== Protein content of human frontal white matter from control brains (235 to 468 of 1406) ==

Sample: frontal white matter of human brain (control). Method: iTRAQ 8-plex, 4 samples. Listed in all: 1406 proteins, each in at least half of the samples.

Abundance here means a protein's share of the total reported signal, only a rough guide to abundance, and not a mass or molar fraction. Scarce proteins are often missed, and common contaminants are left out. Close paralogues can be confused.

rank,gene,protein name,abundance (%)
235,IGHG1,Immunoglobulin heavy constant gamma 1,0.078
236,GSTO1,Glutathione S-transferase omega-1,0.077
237,CORO1A,Coronin-1A,0.077
238,TRIM2,Tripartite motif-containing protein 2,0.076
239,HNRNPK,Heterogeneous nuclear ribonucleoprotein K,0.076
240,NRCAM,Neuronal cell adhesion molecule,0.076
241,H4C1,Histone H4,0.075
242,GSTM2,Glutathione S-transferase Mu 2,0.075
243,CCT7,T-complex protein 1 subunit eta,0.074
244,AHNAK,Neuroblast differentiation-associated protein AHNAK,0.074
245,SOD2,"Superoxide dismutase [Mn], mitochondrial",0.074
246,YWHAH,14-3-3 protein eta,0.073
247,SEPTIN11,Septin-11,0.073
248,S100A13,Protein S100-A13,0.072
249,DPYSL5,Dihydropyrimidinase-related protein 5,0.071
250,SIRPA,Tyrosine-protein phosphatase non-receptor type substrate 1,0.07
251,MYH9,Myosin-9,0.069
252,FABP3,"Fatty acid-binding protein, heart",0.069
253,HBD,Hemoglobin subunit delta,0.068
254,EEF2,Elongation factor 2,0.068
255,PCSK1N,ProSAAS,0.068
256,STIP1,Stress-induced-phosphoprotein 1,0.066
257,ECHS1,"Enoyl-CoA hydratase, mitochondrial",0.066
258,RTN4,Reticulon-4,0.066
259,PPP3CA,Protein phosphatase 3 catalytic subunit alpha,0.066
260,LAP3,Cytosol aminopeptidase,0.066
261,PDIA3,Protein disulfide-isomerase A3,0.066
262,CCT3,T-complex protein 1 subunit gamma,0.065
263,ENPP6,Glycerophosphocholine cholinephosphodiesterase ENPP6,0.065
264,ACTN4,Alpha-actinin-4,0.065
265,S100A6,Protein S100-A6,0.065
266,PRDX3,"Thioredoxin-dependent peroxide reductase, mitochondrial",0.064
267,APOA1,Apolipoprotein A-I,0.063
268,CD47,Leukocyte surface antigen CD47,0.063
269,CCT5,T-complex protein 1 subunit epsilon,0.063
270,MARCKS,Myristoylated alanine-rich C-kinase substrate,0.063
271,DYNLL2,"Dynein light chain 2, cytoplasmic",0.062
272,NCAN,Neurocan core protein,0.062
273,DCTN2,Dynactin subunit 2,0.062
274,PGM1,Phosphoglucomutase-1,0.062
275,CSRP1,Cysteine and glycine-rich protein 1,0.062
276,LSAMP,Limbic system-associated membrane protein,0.062
277,PGD,"6-phosphogluconate dehydrogenase, decarboxylating",0.062
278,S100B,Protein S100-B,0.061
279,ACAT1,"Acetyl-CoA acetyltransferase, mitochondrial",0.061
280,ALDH4A1,"Delta-1-pyrroline-5-carboxylate dehydrogenase, mitochondrial",0.06
281,MAP4,Microtubule-associated protein 4,0.06
282,UBE2V1,Ubiquitin-conjugating enzyme E2 variant 1,0.06
283,OXCT1,"Succinyl-CoA:3-ketoacid coenzyme A transferase 1, mitochondrial",0.06
284,DCTN1,Dynactin subunit 1,0.06
285,SYNJ1,Synaptojanin-1,0.059
286,NCDN,Neurochondrin,0.059
287,RTN1,Reticulon-1,0.059
288,CNTNAP1,Contactin-associated protein 1,0.059
289,VDAC3,Non-selective voltage-gated ion channel VDAC3,0.059
290,TPM4,Tropomyosin alpha-4 chain,0.059
291,GPM6B,Glycoprotein M6B,0.058
292,RAB1A,Ras-related protein Rab-1A,0.058
293,MAP2K1,Dual specificity mitogen-activated protein kinase kinase 1,0.058
294,PTGDS,Prostaglandin-H2 D-isomerase,0.058
295,RDX,Radixin,0.058
296,ABAT,"4-aminobutyrate aminotransferase, mitochondrial",0.057
297,IDH3A,"Isocitrate dehydrogenase [NAD] subunit alpha, mitochondrial",0.057
298,SLC1A2,Excitatory amino acid transporter 2,0.057
299,AKR1A1,Aldo-keto reductase family 1 member A1,0.057
300,NAPG,Gamma-soluble NSF attachment protein,0.057
301,LMNB2,Lamin-B2,0.057
302,WDR1,WD repeat-containing protein 1,0.057
303,PURA,Transcriptional activator protein Pur-alpha,0.056
304,UQCRFS1/UQCRFS1P1,"Cytochrome b-c1 complex subunit Rieske, mitochondrial",0.056
305,ACTN1,Alpha-actinin-1,0.056
306,MYL6,Myosin light polypeptide 6,0.056
307,SUCLA2,"Succinate--CoA ligase [ADP-forming] subunit beta, mitochondrial",0.055
308,SRI,Sorcin,0.055
309,SNAP91,Clathrin coat assembly protein AP180,0.054
310,GAP43,Neuromodulin,0.054
311,CTNNB1,Catenin beta-1,0.053
312,CD9,CD9 antigen,0.053
313,CYRIB,CYFIP-related Rac1 interactor B,0.053
314,VAPA,Vesicle-associated membrane protein-associated protein A,0.052
315,EIF4H,Eukaryotic translation initiation factor 4H,0.052
316,STMN2,Stathmin-2,0.052
317,TPM1,Tropomyosin 1,0.052
318,RAP1GDS1,Rap1 GTPase-GDP dissociation stimulator 1,0.052
319,CROCC,Rootletin,0.052
320,OTUB1,Ubiquitin thioesterase OTUB1,0.052
321,ADD2,Beta-adducin,0.052
322,UQCRC1,"Cytochrome b-c1 complex subunit 1, mitochondrial",0.051
323,MAPRE3,Microtubule-associated protein RP/EB family member 3,0.051
324,COX4I1,"Cytochrome c oxidase subunit 4 isoform 1, mitochondrial",0.051
325,AKAP12,A-kinase anchor protein 12,0.051
326,TNC,Tenascin,0.051
327,OLA1,Obg-like ATPase 1,0.05
328,CRYL1,Lambda-crystallin homolog,0.05
329,MAP6,Microtubule-associated protein 6,0.05
330,CAMK2G,Calcium/calmodulin-dependent protein kinase type II subunit gamma,0.049
331,CAND1,Cullin-associated NEDD8-dissociated protein 1,0.049
332,NDRG2,Protein NDRG2,0.049
333,AP2A1,AP-2 complex subunit alpha-1,0.049
334,ALDH5A1,"Succinate-semialdehyde dehydrogenase, mitochondrial",0.049
335,CCT4,T-complex protein 1 subunit delta,0.049
336,FH,"Fumarate hydratase, mitochondrial",0.049
337,HNRNPA1/HNRNPA1L2,Heterogeneous nuclear ribonucleoprotein A1,0.049
338,FGA,Fibrinogen alpha chain,0.049
339,RHOA/RHOC,Transforming protein RhoA,0.048
340,NNT,"NAD(P) transhydrogenase, mitochondrial",0.047
341,NPM1,Nucleophosmin,0.047
342,ACTR3,Actin-related protein 3,0.047
343,ORM1,Alpha-1-acid glycoprotein 1,0.047
344,SLC25A4,ADP/ATP translocase 1,0.047
345,EIF4A2,Eukaryotic initiation factor 4A-II,0.046
346,SLC3A2,Amino acid transporter heavy chain SLC3A2,0.046
347,DLST,"Dihydrolipoyllysine-residue succinyltransferase component of 2-oxoglutarate dehydrogenase complex, mitochondrial",0.046
348,OMG,Oligodendrocyte-myelin glycoprotein,0.046
349,UQCRC2,"Cytochrome b-c1 complex subunit 2, mitochondrial",0.045
350,CADM3,Cell adhesion molecule 3,0.045
351,CD44,CD44 antigen,0.045
352,EPB41L2,Band 4.1-like protein 2,0.045
353,TCP1,T-complex protein 1 subunit alpha,0.045
354,CLU,Clusterin,0.045
355,CAP2,Adenylyl cyclase-associated protein 2,0.044
356,SKP1,S-phase kinase-associated protein 1,0.044
357,ASAH1,Acid ceramidase,0.044
358,GPM6A,Neuronal membrane glycoprotein M6-a,0.044
359,ANXA2/ANXA2P2,Annexin A2,0.044
360,VAMP2,Vesicle-associated membrane protein 2,0.044
361,MOG,Myelin-oligodendrocyte glycoprotein,0.044
362,ARHGDIA,Rho GDP-dissociation inhibitor 1,0.043
363,ATP2B1,Plasma membrane calcium-transporting ATPase 1,0.043
364,ADD3,Gamma-adducin,0.043
365,RAB6B,Ras-related protein Rab-6B,0.043
366,SH3GLB2,Endophilin-B2,0.043
367,EEF1A2,Elongation factor 1-alpha 2,0.042
368,USP5,Ubiquitin carboxyl-terminal hydrolase 5,0.042
369,LGALS1,Galectin-1,0.042
370,TPPP3,Tubulin polymerization-promoting protein family member 3,0.042
371,TPP1,Tripeptidyl-peptidase 1,0.042
372,C1QBP,"Complement component 1 Q subcomponent-binding protein, mitochondrial",0.042
373,COX5B,"Cytochrome c oxidase subunit 5B, mitochondrial",0.041
374,MAOB,Amine oxidase [flavin-containing] B,0.041
375,TBCB,Tubulin-folding cofactor B,0.041
376,TPT1,Translationally-controlled tumor protein,0.041
377,HSP90B1,Endoplasmin,0.041
378,CLTB,Clathrin light chain B,0.041
379,UBE2N,Ubiquitin-conjugating enzyme E2 N,0.04
380,P4HB,Protein disulfide-isomerase,0.04
381,ATP2A2/ATP2A1,Sarcoplasmic/endoplasmic reticulum calcium ATPase 2,0.04
382,RNH1,Ribonuclease inhibitor,0.04
383,BLVRB,Flavin reductase (NADPH),0.04
384,HNRNPD,Heterogeneous nuclear ribonucleoprotein D0,0.04
385,RAB18,Ras-related protein Rab-18,0.04
386,GLOD4,Glyoxalase domain-containing protein 4,0.04
387,DYNLL1,"Dynein light chain 1, cytoplasmic",0.04
388,EEF1G,Elongation factor 1-gamma,0.04
389,PEA15,Astrocytic phosphoprotein PEA-15,0.04
390,ATP5PD,"ATP synthase peripheral stalk subunit d, mitochondrial",0.04
391,SFPQ,"Splicing factor, proline- and glutamine-rich",0.039
392,CTNNA2,Catenin alpha-2,0.039
393,PDCD6IP,Programmed cell death 6-interacting protein,0.039
394,PAK1,Serine/threonine-protein kinase PAK 1,0.039
395,SLC1A3,Excitatory amino acid transporter 1,0.039
396,MYH10,Myosin-10,0.039
397,PGRMC1,Membrane-associated progesterone receptor component 1,0.038
398,ATP2B4,Plasma membrane calcium-transporting ATPase 4,0.038
399,FBXO2,F-box only protein 2,0.038
400,KIF5B,Kinesin-1 heavy chain,0.038
401,PPIB,Peptidyl-prolyl cis-trans isomerase B,0.038
402,FABP5,Fatty acid-binding protein 5,0.038
403,HPCAL1,Hippocalcin-like protein 1,0.038
404,APOE,Apolipoprotein E,0.037
405,UGP2,UTP--glucose-1-phosphate uridylyltransferase,0.037
406,CDC42,Cell division control protein 42 homolog,0.037
407,PDXK,Pyridoxal kinase,0.037
408,CPNE6,Copine-6,0.037
409,IMMT,MICOS complex subunit MIC60,0.037
410,COX7A2,"Cytochrome c oxidase subunit 7A2, mitochondrial",0.036
411,IMPA1,Inositol monophosphatase 1,0.036
412,ERMN,Ermin,0.036
413,PRKCA,Protein kinase C alpha type,0.036
414,DNM3,Dynamin-3,0.036
415,NCL,Nucleolin,0.036
416,GATD3,"Glutamine amidotransferase-like class 1 domain-containing protein 3, mitochondrial",0.036
417,SEPTIN2,Septin-2,0.036
418,CST3,Cystatin-C,0.036
419,USP14,Ubiquitin carboxyl-terminal hydrolase 14,0.036
420,HNRNPR,Heterogeneous nuclear ribonucleoprotein R,0.035
421,ATP5PB,"ATP synthase peripheral stalk subunit b, mitochondrial",0.035
422,PLIN3,Perilipin-3,0.035
423,SPTBN2,"Spectrin beta chain, non-erythrocytic 2",0.035
424,H2AZ2/H2AZ1,Histone H2A.V,0.035
425,AP2M1,AP-2 complex subunit mu,0.034
426,FLOT1,Flotillin-1,0.034
427,PCP4,Calmodulin regulator protein PCP4,0.034
428,GLS,"Glutaminase kidney isoform, mitochondrial",0.033
429,PIP4K2B,Phosphatidylinositol 5-phosphate 4-kinase type-2 beta,0.033
430,RAB7A,Ras-related protein Rab-7a,0.033
431,ATP5F1D,"ATP synthase F(1) complex subunit delta, mitochondrial",0.033
432,ESD,S-formylglutathione hydrolase,0.033
433,CISD1,CDGSH iron-sulfur domain-containing protein 1,0.033
434,RUFY3,Protein RUFY3,0.032
435,RAD23B,UV excision repair protein RAD23 homolog B,0.032
436,TFG,Protein TFG,0.032
437,PTPA,Serine/threonine-protein phosphatase 2A activator,0.032
438,CYFIP2/CYFIP1,Cytoplasmic FMR1-interacting protein 2,0.032
439,DECR1,"2,4-dienoyl-CoA reductase [(3E)-enoyl-CoA-producing], mitochondrial",0.032
440,NHERF1,Na(+)/H(+) exchange regulatory cofactor NHE-RF1,0.032
441,HNRNPH1,Heterogeneous nuclear ribonucleoprotein H,0.032
442,HDHD2,Haloacid dehalogenase-like hydrolase domain-containing protein 2,0.032
443,PPP1R7,Protein phosphatase 1 regulatory subunit 7,0.032
444,FARSB,Phenylalanine--tRNA ligase beta subunit,0.031
445,CLTA,Clathrin light chain A,0.031
446,AP2S1,AP-2 complex subunit sigma,0.031
447,KBTBD11,Kelch repeat and BTB domain-containing protein 11,0.031
448,EFHD2,EF-hand domain-containing protein D2,0.031
449,CA1,Carbonic anhydrase 1,0.031
450,DDX5,Probable ATP-dependent RNA helicase DDX5,0.031
451,MYO5A,Unconventional myosin-Va,0.031
452,DCLK1,Serine/threonine-protein kinase DCLK1,0.031
453,PCBP1,Poly(rC)-binding protein 1,0.031
454,ANXA1,Annexin A1,0.031
455,YWHAQ,14-3-3 protein theta,0.031
456,PDHB,"Pyruvate dehydrogenase E1 component subunit beta, mitochondrial",0.03
457,GSTM1,Glutathione S-transferase Mu 1,0.03
458,ACAA2,"3-ketoacyl-CoA thiolase, mitochondrial",0.03
459,EPB41L1,Band 4.1-like protein 1,0.03
460,NDUFA13,NADH dehydrogenase [ubiquinone] 1 alpha subcomplex subunit 13,0.03
461,MAPRE2,Microtubule-associated protein RP/EB family member 2,0.03
462,OPA1,"Dynamin-like GTPase OPA1, mitochondrial",0.03
463,GSR,"Glutathione reductase, mitochondrial",0.03
464,HNRNPM,Heterogeneous nuclear ribonucleoprotein M,0.03
465,ATP6V1C1,V-type proton ATPase subunit C 1,0.029
466,ATP6V1F,V-type proton ATPase subunit F,0.029
467,SYNCRIP,Heterogeneous nuclear ribonucleoprotein Q,0.029
468,NDUFS1,"NADH-ubiquinone oxidoreductase 75 kDa subunit, mitochondrial",0.029